Title: NAE 18:4

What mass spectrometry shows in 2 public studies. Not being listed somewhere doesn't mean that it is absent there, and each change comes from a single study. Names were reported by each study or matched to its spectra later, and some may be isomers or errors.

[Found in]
lung (Mus musculus)  1 study
liver (Mus musculus)  1 study
brain (Mus musculus)  1 study